## unknown protein (At5g63905) in Arabidopsis thaliana

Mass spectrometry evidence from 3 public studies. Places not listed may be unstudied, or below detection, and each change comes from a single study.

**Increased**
pNHP1 line vs wild type — leaves of 28-day-old Arabidopsis thaliana plants — 1.6× (n=3)
pNHP2 line vs wild type — leaves of 28-day-old Arabidopsis thaliana plants — 1.6× (n=3)

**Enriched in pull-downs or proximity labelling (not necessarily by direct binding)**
CASP1-TurboID vs cytosolic TurboID — streptavidin pull-downs from roots of Arabidopsis thaliana seedlings fed biotin — quantified only in CASP1-TurboID (n=3)
TurboID-YFP-LTI6b pull-down vs no-bait background control, in Col-0 — streptavidin pull-downs from 5-day-old Arabidopsis thaliana whole seedlings — quantified only in Col-0 LTI6b bait (n=3)
TurboID-YFP-LTI6b pull-down vs untagged Col-0 background — streptavidin pull-downs from biotin-treated Col-0 seedlings expressing TurboID-YFP-LTI6b vs streptavidin pull-downs from biotin-treated Col-0 seedlings without TurboID construct — quantified only in LTI6b in Col-0 (n=3)